## Homo sapiens ACTBL2, Beta-actin-like protein 2 (entries 1 to 225 of 675)

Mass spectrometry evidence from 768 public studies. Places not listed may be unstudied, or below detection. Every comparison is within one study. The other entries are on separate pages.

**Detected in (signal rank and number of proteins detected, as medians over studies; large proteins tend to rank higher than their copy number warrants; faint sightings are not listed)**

iPSC-derived midbrain progenitor cells [#4 of 6700 (1 study)]
endometrium [#4 of 4000 (1 study)]
appendix [#4 of 2000 (1 study)]
fibroblasts [#8 of 4700 (3 studies, 3 to 430)]
NCI-H292 cells [#12 of 6000 (1 study)]
anterior lens capsule [#12 of 5500 (1 study)]
anus [#11 of 2600 (1 study)]
placenta [#11 of 2500 (1 study)]
CHP-212 cells [#10 of 1900 (1 study)]
Mast97 cells [#22 of 8700 (1 study)]
gastric tumor tissue immune cells [#11 of 1600 (1 study)]
temporal lobe [#17 of 3800 (1 study)]
thyroid [#13 of 2200 (1 study)]
medulla oblongata [#15 of 2900 (1 study)]
seminal vesicle [#12 of 1800 (1 study)]
parietal cortex [#18 of 3700 (1 study)]
medulloblastoma tumor [#28 of 8300 (1 study)]
adrenal gland [#25 of 6300 (3 studies, 10 to 1500)]
MAST109 cells [#30 of 8700 (1 study)]
temporal artery [#21 of 4200 (1 study)]
trigeminal ganglion [#16 of 2300 (1 study)]
AGS cells [#25 of 5300 (3 studies, 23 to 820)]
olfactory bulb [#20 of 3300 (1 study)]
stratum corneum [#21 of 3500 (1 study)]
gastric tumor stroma [#15 of 1500 (1 study)]
occipital artery [#25 of 4200 (1 study)]
gingival fibroblasts (Homo sapiens with Human alphaherpesvirus 1) [#31 of 5200 (1 study)]
infected red blood cells (Plasmodium falciparum with Homo sapiens) [#20 of 1900 (1 study)]
UMRC-2 cells [#24 of 2400 (1 study)]
KM12 cells [#42 of 6700 (1 study)]
KCNR cells [#48 of 8700 (1 study)]
occipital cortex [#33 of 3800 (1 study)]
pancreatic β-like cell spheroids [#26 of 2400 (1 study)]
MO3.13 cells [#23 of 1400 (2 studies, 18 to 28)]
pelvis [#52 of 5400 (1 study)]
PSN1 cells [#67 of 8900 (1 study)]
BJ-5ta cells [#57 of 6400 (1 study)]
ovary [#34 of 2300 (1 study)]
epidermal keratinocytes [#42 of 3400 (2 studies, 36 to 49)]
HBEC3-KT cells [#52 of 4600 (1 study)]
articular chondrocytes [#66 of 7200 (1 study)]
SEM cells [#71 of 8100 (1 study)]
SU.86.86 cells [#74 of 7900 (1 study)]
thoracic aorta [#69 of 6800 (1 study)]
iPSC-derived neural stem cells (Homo sapiens with Zika virus) [#35 of 1500 (1 study)]
placental villi (Homo sapiens with Zika virus) [#54 of 3200 (1 study)]
iPSC-derived neural stem cells [#37 of 1500 (1 study)]
gastric tumor tissue [#37 of 1500 (1 study)]
kidney tubules [#68 of 5000 (1 study)]
placental villi [#55 of 3200 (1 study)]
skull bone marrow [#64 of 4300 (1 study)]
iPSC-derived neural stem cells (Homo sapiens with Dengue virus) [#38 of 1500 (1 study)]
C-33 A cells [#37 of 1400 (1 study)]
dentate gyrus [#74 of 4900 (1 study)]
SQ20B cells [#63 of 3200 (1 study)]
conventional CD4+ T cells [#61 of 3000 (1 study)]
SiHa cells [#43 of 1400 (1 study)]
vertebra bone marrow [#84 of 5400 (1 study)]
dermal interstitial fluid [#41 of 1300 (1 study)]
regulatory T cells [#65 of 3100 (1 study)]
QBI-293 cells [#100 of 7000 (1 study)]
iPSC-derived macrophages [#100 of 7200 (2 studies, 86 to 120)]
vertebra [#94 of 5700 (1 study)]
ERα-CALUX cells [#87 of 4700 (1 study)]
dental pulp [#38 of 870 (1 study)]
patient-derived tumoroids [#100 of 6600 (1 study)]
ascending colon [#63 of 2300 (1 study)]
subcutaneous adipose tissue [#93 of 4800 (2 studies, 37 to 150)]
HK-2 cells [#94 of 4600 (2 studies, 56 to 130)]
lung microvascular endothelial cells [#95 of 4600 (1 study)]
RPMI 8226 cells [#56 of 1600 (1 study)]
placenta barrier model [#120 of 7000 (1 study)]
H1688 cells [#70 of 2200 (1 study)]
pelvis bone marrow [#110 of 5500 (1 study)]
brainstem [#99 of 4000 (1 study)]
liver metastasis [#140 of 7000 (1 study)]
MelJuso cells [#97 of 3400 (1 study)]
retina [#78 of 2100 (1 study)]
lung adenocarcinoma cells [#150 of 7100 (2 studies, 33 to 260)]
COR-L24 cells [#160 of 8500 (1 study)]
JSQ-3 cells [#100 of 3300 (1 study)]
cerebral cortex [#130 of 5500 (3 studies, 18 to 620)]
MM1 cells [#150 of 6400 (4 studies, 8 to 1900)]
AML cells [#150 of 6000 (3 studies, 100 to 220)]
Huh7 cells (Homo sapiens with Zika virus) [#86 of 1800 (1 study)]
PC-3 and PC-3M cells [#110 of 2600 (1 study)]
right atrial appendage [#140 of 3900 (1 study)]
tumor pericytes [#160 of 5600 (1 study)]
ReN-derived astrocytes [#110 of 2300 (1 study)]
carotid artery [#80 of 1300 (2 studies, 13 to 150)]
EGI-1 cells [#170 of 5800 (1 study)]
monocyte-derived macrophages [#170 of 5800 (5 studies, 13 to 1100)]
cultured adipocytes [#190 of 6000 (1 study)]
skeletal muscle [#110 of 2100 (11 studies, middle half 80 to 340)]
skin mast cells [#130 of 2900 (1 study)]
pancreatic cancer cell lines [#150 of 3500 (1 study)]
Huh1 cells [#210 of 5900 (2 studies, 79 to 340)]
A431 cells [#220 of 6200 (2 studies, 28 to 410)]
blood [#160 of 3400 (1 study)]
bile duct [#85 of 880 (1 study)]
meninges [#160 of 3100 (1 study)]
pancreatic cancer cells [#240 of 7000 (2 studies, 180 to 300)]
umbilical vein endothelial cells [#230 of 6200 (2 studies, 12 to 450)]
HMC3 cells [#270 of 8100 (2 studies, 200 to 340)]
heart [#170 of 3200 (4 studies, 30 to 730)]
TT cells [#270 of 8100 (1 study)]
SW1990 cells [#260 of 7000 (1 study)]
colorectal tumor [#280 of 8000 (2 studies, 110 to 450)]
breast tumor [#220 of 4600 (3 studies, 66 to 3600)]
skeletal muscle fibers [#140 of 1800 (5 studies, 120 to 620)]
neural stem cells [#310 of 8400 (2 studies, 160 to 460)]
bone marrow stromal stem cells [#200 of 3700 (1 study)]
iPSC-derived cardiac cells [#280 of 6800 (1 study)]
endothelial colony forming cells [#320 of 8300 (1 study)]
Huh7 cells [#300 of 7400 (7 studies, 140 to 4300)]
oral squamous cell carcinoma [#240 of 4600 (1 study)]
H292 cells [#150 of 1700 (1 study)]
PANC-1 cells [#290 of 5900 (6 studies, 25 to 3300)]
soleus muscle [#250 of 4700 (2 studies, 93 to 410)]
platelets [#230 of 3300 (4 studies, 41 to 720)]
skull [#260 of 4200 (2 studies, 83 to 430)]
epithelium overlying fibroblastic foci [#200 of 2500 (1 study)]
left ventricle myocardium [#220 of 2800 (1 study)]
HaCaT cells [#310 of 5800 (5 studies, 120 to 2700)]
MCF7-TR cells [#230 of 3100 (1 study)]
feces [#100 of 610 (1 study)]
femoral artery [#260 of 3600 (1 study)]
blood platelets [#190 of 1900 (2 studies, 94 to 280)]
pluripotent stem cells [#360 of 5600 (1 study)]
HPNE cells [#250 of 2600 (2 studies, 17 to 490)]
SeAx cells [#300 of 3500 (1 study)]
blood neutrophils [#310 of 3500 (6 studies, 48 to 710)]
carotid atherosclerotic plaque [#350 of 4400 (1 study)]
T-REx-293 cells [#500 of 8900 (1 study)]
intestinal organoid monolayers (Homo sapiens with microbial community) [#420 of 6300 (1 study)]
prostate cancer organoids [#450 of 7100 (1 study)]
naive T cells [#400 of 5400 (1 study)]
dermal fibroblasts [#420 of 5700 (6 studies, 70 to 2100)]
intestinal organoid monolayers [#440 of 6300 (1 study)]
BE(2)-C cells [#410 of 5400 (2 studies, 81 to 740)]
trophectoderm-like cells [#520 of 8600 (1 study)]
CD4+ CAR-T cells [#400 of 5100 (1 study)]
OV81.2 cells [#480 of 7200 (1 study)]
AC16 cells [#460 of 6500 (2 studies, 52 to 860)]
cholangiocytes [#500 of 7500 (1 study)]
A375 cells [#460 of 6000 (8 studies, middle half 170 to 1200)]
HaCaT cells (Homo sapiens with Human alphaherpesvirus 1) [#450 of 5800 (1 study)]
cerebellum [#360 of 3700 (4 studies, 28 to 1600)]
HUVEC-CS cells [#470 of 5900 (1 study)]
drain fluid [#240 of 1500 (1 study)]
Calu-3 cells (Homo sapiens with Severe acute respiratory syndrome coronavirus 2) [#490 of 5800 (2 studies, 380 to 600)]
HSMM-C3 cells [#420 of 4100 (1 study)]
adipose tissue mast cells [#360 of 3000 (1 study)]
HepG2 cells [#570 of 7200 (12 studies, middle half 110 to 1800)]
tumor-associated macrophages [#460 of 4700 (2 studies, 28 to 890)]
MV4-11 cells [#560 of 6700 (3 studies, 94 to 1200)]
MIA PaCa-2 cells [#560 of 6800 (5 studies, 510 to 2600)]
bone marrow mesenchymal stem cells [#430 of 4000 (1 study)]
muscle-tendon tissue [#370 of 3000 (1 study)]
uterosacral ligament [#200 of 870 (1 study)]
esophagus [#400 of 3400 (3 studies, 110 to 860)]
KGN cells [#450 of 4200 (2 studies, 210 to 700)]
HT-29 cells [#680 of 9400 (2 studies, 190 to 1200)]
brainstem organoids [#390 of 3000 (1 study)]
PEO1 cells [#570 of 6300 (1 study)]
bronchial epithelial cells (Homo sapiens with Severe acute respiratory syndrome-related coronavirus) [#530 of 5400 (1 study)]
U-87 MG cells [#630 of 7400 (3 studies, 54 to 930)]
iPSC-derived myoblasts [#560 of 5700 (1 study)]
iPSC-derived neurons [#620 of 6800 (2 studies, 150 to 1100)]
blastocyst [#590 of 5800 (1 study)]
transplanted colon organoids [#530 of 4700 (1 study)]
RPTEC/TERT1 cells [#500 of 4000 (1 study)]
MDA-MB-231 cells [#630 of 6200 (13 studies, middle half 110 to 2900)]
hepatic stellate cells [#660 of 6400 (1 study)]
dental pulp stem cells [#540 of 4400 (1 study)]
left ventricle [#620 of 5600 (4 studies, 100 to 1700)]
Purkinje cells [#480 of 3400 (1 study)]
glioblastoma cells [#480 of 3400 (4 studies, 98 to 760)]
melanoma [#720 of 7400 (2 studies, 110 to 1300)]
frontal cortex [#520 of 3700 (5 studies, 11 to 860)]
Capan-2 cells [#600 of 4900 (1 study)]
bronchial epithelial cells [#520 of 3600 (2 studies, 380 to 660)]
ES-2 cells [#620 of 4800 (1 study)]
A2780 cells [#760 of 7300 (3 studies, 240 to 1600)]
aortic valve [#560 of 3800 (1 study)]
granulosa cells [#610 of 4600 (3 studies, 260 to 1900)]
aqueous humor [#240 of 700 (3 studies, 100 to 700)]
tonsil [#550 of 3600 (2 studies, 17 to 1100)]
HPAF-II cells [#640 of 4900 (1 study)]
mature monocyte-derived dendritic cells (Homo sapiens with human herpesvirus 1) [#570 of 3800 (1 study)]
heart left ventricle [#610 of 4300 (4 studies, 400 to 1400)]
OV231 cells [#790 of 7200 (1 study)]
liver [#690 of 5100 (8 studies, middle half 190 to 1700)]
induced pluripotent stem cells [#860 of 7800 (7 studies, 200 to 4100)]
CD8+ CAR-T cells [#780 of 6400 (1 study)]
type 2 skeletal muscle fibers [#440 of 1900 (1 study)]
middle temporal gyrus [#570 of 3200 (1 study)]
NCI-H23 cells [#780 of 6100 (2 studies, 56 to 1500)]
lung tumor [#690 of 4700 (3 studies, 30 to 2100)]
bronchial epithelial cells (Homo sapiens with Severe acute respiratory syndrome coronavirus 2) [#740 of 5400 (1 study)]
blood plasma [#200 of 390 (15 studies, middle half 120 to 230)]
colon [#670 of 4400 (4 studies, 2 to 1800)]
monocyte-derived mature dendritic cells (Homo sapiens with Human alphaherpesvirus 1) [#640 of 3900 (1 study)]
iPSC-derived microglia [#830 of 6500 (3 studies, 400 to 1200)]
lens [#310 of 880 (2 studies, 26 to 590)]
SKM-1 cells [#800 of 6000 (1 study)]
brain [#740 of 5100 (2 studies, 21 to 1500)]
sensorimotor cortex [#600 of 3200 (1 study)]
monocyte-derived mature dendritic cells [#660 of 3900 (1 study)]
type 1 skeletal muscle fibers [#460 of 1900 (1 study)]
hair shaft [#220 of 440 (2 studies, 180 to 260)]
LNCaP cells [#820 of 6000 (3 studies, 62 to 1100)]
temporal cortex [#750 of 4800 (2 studies, 75 to 1400)]
mature monocyte-derived dendritic cells [#680 of 3800 (1 study)]
NP/inner annulus fibrosus [#350 of 990 (1 study)]
leukemic stem/progenitor cells [#990 of 7800 (1 study)]
PL-21 cells [#880 of 5700 (1 study)]
SCC61 cells [#670 of 3300 (1 study)]
bronchoalveolar lavage fluid [#520 of 1800 (1 study)]
urothelial cells (Homo sapiens with BK polyomavirus) [#1000 of 7500 (1 study)]
keratinocytes [#810 of 4500 (2 studies, 580 to 1000)]
OCI-AML2 cells [#890 of 5200 (2 studies, 310 to 1500)]
colon mucosa [#780 of 4000 (2 studies, 120 to 1400)]
HCT116 cells [#950 of 5900 (14 studies, middle half 150 to 2600)]
HCT-15 cells [#950 of 5900 (2 studies, 7 to 1900)]